Effect of 24 h methyl-beta-cyclodextrin on the membrane-fraction proteome of leukemic mouse bone marrow cells [1-161 of 322]

Bone marrow cells from Idh1 R132H, Npm1c, Nras G12D mice, which develop acute myeloid leukemia, were cultured ex vivo. They were exposed to 2 mM methyl-beta-cyclodextrin or DMSO vehicle for 24 hours. The drug strips cholesterol from membranes and breaks up lipid rafts, and membrane fractions were compared.

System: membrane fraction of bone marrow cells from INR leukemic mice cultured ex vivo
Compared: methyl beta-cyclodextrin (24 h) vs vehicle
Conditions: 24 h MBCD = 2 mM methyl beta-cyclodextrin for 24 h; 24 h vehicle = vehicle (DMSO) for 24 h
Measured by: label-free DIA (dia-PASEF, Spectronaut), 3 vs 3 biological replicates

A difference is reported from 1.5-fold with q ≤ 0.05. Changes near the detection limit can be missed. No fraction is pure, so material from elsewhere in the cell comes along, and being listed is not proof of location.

Of 8471 proteins tested, 154 were higher and 168 lower in “24 h MBCD” than in “24 h vehicle”.

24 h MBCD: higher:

| gene name | name | fold change | replicates agreeing |
| --- | --- | --- | --- |
| Mmp12 | Macrophage metalloelastase | 15-fold | 3/3 |
| Pdpn | Podoplanin | 8.2-fold | 3/3 |
| Gdf15 | Growth/differentiation factor 15 | 7.1-fold | 3/3 |
| Il1rn | Interleukin-1 receptor antagonist protein | 4.6-fold | 3/3 |
| Ptgs2 | Prostaglandin G/H synthase 2 | 4.1-fold | 3/3 |
| Il7r | Interleukin-7 receptor subunit alpha | 4-fold | 3/3 |
| Map1a | Microtubule-associated protein 1A | 3.4-fold | 3/3 |
| Sqstm1 | Sequestosome-1 | 3.3-fold | 3/3 |
| Tex261 | Protein TEX261 | 3.2-fold | 3/3 |
| Slc7a11 | Cystine/glutamate transporter | 3-fold | 3/3 |
| Procr | Endothelial protein C receptor | 2.6-fold | 3/3 |
| Tnf | Tumor necrosis factor | 2.6-fold | 3/3 |
| Slc41a1 | Solute carrier family 41 member 1 | 2.5-fold | 3/3 |
| Opa3 | Optic atrophy 3 protein homolog | 2.5-fold | 3/3 |
| Slamf8 | SLAM family member 8 | 2.5-fold | 3/3 |
| Fdft1 | Squalene synthase | 2.4-fold | 3/3 |
| Zfp62 | Zinc finger protein 62 | 2.4-fold | 3/3 |
| Sypl2 | Synaptophysin-like protein 2 | 2.3-fold | 3/3 |
| Fignl1 | Fidgetin-like protein 1 | 2.3-fold | 3/3 |
| Fbn1 | Fibrillin-1 | 2.3-fold | 3/3 |
| Galnt6 | Polypeptide N-acetylgalactosaminyltransferase 6 | 2.3-fold | 3/3 |
| Ggt7 | Glutathione hydrolase 7 | 2.3-fold | 3/3 |
| Slc38a2 | Sodium-coupled neutral amino acid symporter 2 | 2.2-fold | 3/3 |
| Lhfpl2 | LHFPL tetraspan subfamily member 2 protein | 2.2-fold | 3/3 |
| Selenoi | Ethanolaminephosphotransferase 1 | 2.1-fold | 3/3 |
| Lrp12 | Low-density lipoprotein receptor-related protein 12 | 2.1-fold | 3/3 |
| Cd274 | Programmed cell death 1 ligand 1 | 2.1-fold | 3/3 |
| Smim11 | Small integral membrane protein 11 | 2.1-fold | 3/3 |
| Ercc8 | DNA excision repair protein ERCC-8 | 2.1-fold | 3/3 |
| Rnf128 | E3 ubiquitin-protein ligase RNF128 | 2.1-fold | 3/3 |
| Jag1 | Protein jagged-1 | 2.1-fold | 3/3 |
| Acer3 | Alkaline ceramidase 3 | 2.1-fold | 3/3 |
| Ybx1 | Y-box-binding protein 1 | 2-fold | 3/3 |
| Sdc3 | Syndecan-3 | 2-fold | 3/3 |
| Spp1 | Osteopontin | 2-fold | 3/3 |
| Cyp51a1 | Lanosterol 14-alpha demethylase | 2-fold | 3/3 |
| Lss | Lanosterol synthase | 2-fold | 3/3 |
| Adam8 | Disintegrin and metalloproteinase domain-containing protein 8 | 2-fold | 3/3 |
| Nsdhl | Sterol-4-alpha-carboxylate 3-dehydrogenase, decarboxylating | 2-fold | 3/3 |
| Hmgcr | 3-hydroxy-3-methylglutaryl-coenzyme A reductase | 2-fold | 3/3 |
| Fads2 | Acyl-CoA 6-desaturase | 2-fold | 3/3 |
| B2m | Beta-2-microglobulin | 2-fold | 3/3 |
| Cav2 | Caveolin-2 | 2-fold | 3/3 |
| Gpnmb | Transmembrane glycoprotein NMB | 2-fold | 3/3 |
| Rnf149 | E3 ubiquitin-protein ligase RNF149 | 2-fold | 3/3 |
| Clec4e | C-type lectin domain family 4 member E | 1.9-fold | 3/3 |
| Cd300c2 | CMRF-35-like molecule 4 | 1.9-fold | 3/3 |
| Slc20a1 | Sodium-dependent phosphate transporter 1 | 1.9-fold | 3/3 |
| H2ac20/Hist2h2aa1 | Histone H2A type 2-C | 1.9-fold | 3/3 |
| Rsad2 | S-adenosylmethionine-dependent nucleotide dehydratase RSAD2 | 1.9-fold | 3/3 |
| Ldlr | Low-density lipoprotein receptor | 1.9-fold | 3/3 |
| Cyp2s1 | Cytochrome P450 2S1 | 1.9-fold | 3/3 |
| Sc5d | Lathosterol oxidase | 1.9-fold | 3/3 |
| Fam221a | Protein FAM221A | 1.9-fold | 3/3 |
| Pla2g12a | Group XIIA secretory phospholipase A2 | 1.9-fold | 3/3 |
| H2ac21 | Histone H2A type 2-B | 1.9-fold | 3/3 |
| Acta1 | Actin, alpha skeletal muscle | 1.9-fold | 3/3 |
| Cyp11a1 | Cholesterol side-chain cleavage enzyme, mitochondrial | 1.8-fold | 3/3 |
| Hsd17b7 | 3-keto-steroid reductase/17-beta-hydroxysteroid dehydrogenase 7 | 1.8-fold | 3/3 |
| Ncoa4 | Nuclear receptor coactivator 4 | 1.8-fold | 3/3 |
| Acod1 | Cis-aconitate decarboxylase | 1.8-fold | 3/3 |
| Lilrb4a | Leukocyte immunoglobulin-like receptor subfamily B member 4A | 1.8-fold | 3/3 |
| Sqle | Squalene monooxygenase | 1.8-fold | 3/3 |
| Ube2d3 | Ubiquitin-conjugating enzyme E2 D3 | 1.8-fold | 3/3 |
| Cox6a1 | Cytochrome c oxidase subunit 6A1, mitochondrial | 1.8-fold | 3/3 |
| Slc35f2 | Solute carrier family 35 member F2 | 1.8-fold | 3/3 |
| Nbr1 | Next to BRCA1 gene 1 protein | 1.8-fold | 3/3 |
| Hmgcs1 | Hydroxymethylglutaryl-CoA synthase, cytoplasmic | 1.7-fold | 3/3 |
| Lamtor4 | Ragulator complex protein LAMTOR4 | 1.7-fold | 3/3 |
| Angptl2 | Angiopoietin-related protein 2 | 1.7-fold | 3/3 |
| Ndfip2 | NEDD4 family-interacting protein 2 | 1.7-fold | 3/3 |
| Kcnn4 | Intermediate conductance calcium-activated potassium channel protein 4 | 1.7-fold | 3/3 |
| Csf2rb2 | Interleukin-3 receptor class 2 subunit beta | 1.7-fold | 3/3 |
| Muc13 | Mucin-13 | 1.7-fold | 3/3 |
| Adgrg1 | Adhesion G-protein coupled receptor G1 | 1.7-fold | 3/3 |
| Sdf2l1 | Stromal cell-derived factor 2-like protein 1 | 1.7-fold | 3/3 |
| Idi1 | Isopentenyl-diphosphate Delta-isomerase 1 | 1.7-fold | 3/3 |
| L1cam | Neural cell adhesion molecule L1 | 1.7-fold | 3/3 |
| Slc6a8 | Sodium- and chloride-dependent creatine transporter 1 | 1.7-fold | 3/3 |
| Yif1b | Protein YIF1B | 1.7-fold | 3/3 |

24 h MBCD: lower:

| gene | name | fold change | replicates agreeing |
| --- | --- | --- | --- |
| Mmp9 | Matrix metalloproteinase-9 | 6-fold | 3/3 |
| Retnlg | Resistin-like gamma | 4-fold | 3/3 |
| Fcn2 | Ficolin-2 | 3.8-fold | 3/3 |
| Camp | Cathelicidin antimicrobial peptide | 3.8-fold | 3/3 |
| Ngp | Neutrophilic granule protein | 3.5-fold | 3/3 |
| Prtn3 | Myeloblastin | 3.4-fold | 3/3 |
| Cebpe | CCAAT/enhancer-binding protein epsilon | 3.3-fold | 3/3 |
| Lcn2 | Neutrophil gelatinase-associated lipocalin | 3.2-fold | 3/3 |
| Orm1 | Alpha-1-acid glycoprotein 1 | 3.2-fold | 3/3 |
| Elane | Neutrophil elastase | 3-fold | 3/3 |
| Lyz1 | Lysozyme C-1 | 2.9-fold | 3/3 |
| Pglyrp1 | Peptidoglycan recognition protein 1 | 2.8-fold | 3/3 |
| Cd209d | CD209 antigen-like protein D | 2.7-fold | 3/3 |
| Chi3l1 | Chitinase-3-like protein 1 | 2.6-fold | 3/3 |
| Plxdc1 | Plexin domain-containing protein 1 | 2.6-fold | 3/3 |
| Mrc1 | Macrophage mannose receptor 1 | 2.5-fold | 3/3 |
| Ncam1 | Neural cell adhesion molecule 1 | 2.5-fold | 3/3 |
| Abcg1 | ATP-binding cassette sub-family G member 1 | 2.5-fold | 3/3 |
| Rhoq | Rho-related GTP-binding protein RhoQ | 2.4-fold | 3/3 |
| Olfm4 | Olfactomedin-4 | 2.4-fold | 3/3 |
| Mertk | Tyrosine-protein kinase Mer | 2.4-fold | 3/3 |
| Ptms | Parathymosin | 2.4-fold | 3/3 |
| C1qc | Complement C1q subcomponent subunit C | 2.4-fold | 3/3 |
| Rab3il1 | Guanine nucleotide exchange factor for Rab-3A | 2.3-fold | 3/3 |
| Ly6d | Lymphocyte antigen 6D | 2.3-fold | 3/3 |
| Acp3 | Prostatic acid phosphatase | 2.3-fold | 3/3 |
| Gprc5c | G-protein coupled receptor family C group 5 member C | 2.3-fold | 3/3 |
| Fcrla | Fc receptor-like A | 2.2-fold | 3/3 |
| Q8VCE4 | Uncharacterized protein C9orf40 homolog | 2.2-fold | 3/3 |
| Slc6a11 | Sodium- and chloride-dependent GABA transporter 3 | 2.2-fold | 3/3 |
| Rasal1 | RasGAP-activating-like protein 1 | 2.2-fold | 3/3 |
| C1qb | Complement C1q subcomponent subunit B | 2.2-fold | 3/3 |
| Rgs2 | Regulator of G-protein signaling 2 | 2.1-fold | 2/2 |
| Polr2k | DNA-directed RNA polymerases I, II, and III subunit RPABC4 | 2.1-fold | 3/3 |
| Ehd3 | EH domain-containing protein 3 | 2.1-fold | 3/3 |
| Smap2 | Stromal membrane-associated protein 2 | 2-fold | 3/3 |
| P2ry12 | P2Y purinoceptor 12 | 2-fold | 2/2 |
| Trpv4 | Transient receptor potential cation channel subfamily V member 4 | 2-fold | 3/3 |
| Thbs1 | Thrombospondin-1 | 2-fold | 3/3 |
| Serpinc1 | Antithrombin-III | 2-fold | 3/3 |
| Slamf6 | SLAM family member 6 | 2-fold | 3/3 |
| Pltp | Phospholipid transfer protein | 2-fold | 3/3 |
| Hpx | Hemopexin | 1.9-fold | 3/3 |
| Grk3 | G protein-coupled receptor kinase 3 | 1.9-fold | 3/3 |
| Ltf | Lactotransferrin | 1.9-fold | 3/3 |
| Rbis | Ribosomal biogenesis factor | 1.9-fold | 3/3 |
| Fn1 | Fibronectin | 1.9-fold | 3/3 |
| Gpc1 | Glypican-1 | 1.9-fold | 3/3 |
| Tmem221 | Transmembrane protein 221 | 1.9-fold | 3/3 |
| Adgre4 | Adhesion G protein-coupled receptor E4 | 1.9-fold | 3/3 |
| S100a14 | Protein S100-A14 | 1.9-fold | 3/3 |
| Arl5c | ADP-ribosylation factor-like protein 5C | 1.9-fold | 3/3 |
| Cdc42ep2 | Cdc42 effector protein 2 | 1.9-fold | 3/3 |
| Cdc42ep4 | Cdc42 effector protein 4 | 1.9-fold | 3/3 |
| Itgb2l | Integrin beta-2-like protein | 1.9-fold | 3/3 |
| Rtn2 | Reticulon-2 | 1.9-fold | 3/3 |
| Cd302 | CD302 antigen | 1.8-fold | 3/3 |
| Clec10a | C-type lectin domain family 10 member A | 1.8-fold | 3/3 |
| Far2 | Fatty acyl-CoA reductase 2 | 1.8-fold | 3/3 |
| Znf146 | Zinc finger protein OZF | 1.8-fold | 3/3 |
| Abi3 | ABI gene family member 3 | 1.8-fold | 3/3 |
| Tbc1d32 | Protein broad-minded | 1.8-fold | 3/3 |
| Abca9 | ATP-binding cassette sub-family A member 9 | 1.8-fold | 3/3 |
| Ubap1 | Ubiquitin-associated protein 1 | 1.8-fold | 3/3 |
| Rbm42 | RNA-binding protein 42 | 1.8-fold | 3/3 |
| Zfand2b | AN1-type zinc finger protein 2B | 1.8-fold | 3/3 |
| Tmem106c | Transmembrane protein 106C | 1.8-fold | 3/3 |
| Pstpip2 | Proline-serine-threonine phosphatase-interacting protein 2 | 1.8-fold | 3/3 |
| Hp | Haptoglobin | 1.8-fold | 3/3 |
| Tmem263 | Transmembrane protein 263 | 1.8-fold | 3/3 |
| Apoa1 | Apolipoprotein A-I | 1.8-fold | 3/3 |
| Fgr | Tyrosine-protein kinase Fgr | 1.8-fold | 3/3 |
| Gimap4 | GTPase IMAP family member 4 | 1.8-fold | 3/3 |
| Gngt2 | Guanine nucleotide-binding protein G(I)/G(S)/G(O) subunit gamma-T2 | 1.7-fold | 3/3 |
| Ace | Angiotensin-converting enzyme | 1.7-fold | 3/3 |
| Ces2c | Acylcarnitine hydrolase | 1.7-fold | 3/3 |
| Gas7 | Growth arrest-specific protein 7 | 1.7-fold | 3/3 |
| Arl11 | ADP-ribosylation factor-like protein 11 | 1.7-fold | 3/3 |
| Zyx | Zyxin | 1.7-fold | 3/3 |
| Adap2 | Arf-GAP with dual PH domain-containing protein 2 | 1.7-fold | 3/3 |
| Cmklr1 | Chemerin-like receptor 1 | 1.7-fold | 3/3 |

Cholesterol-synthesis enzymes (squalene synthase, squalene monooxygenase, phosphomevalonate kinase) rise, consistent with cells responding to sterol loss. Sqstm1 and the cystine transporter Slc7a11, both stress-induced, also increase, along with inflammatory macrophage proteins such as Mmp12, Ptgs2 and Il1rn. Many neutrophil granule proteins fall (Mmp9, cathelicidin, Ngp, Lcn2, neutrophil elastase, proteinase 3), which most likely reflects loss or altered share of neutrophils in the mixed marrow culture rather than changes within individual cells.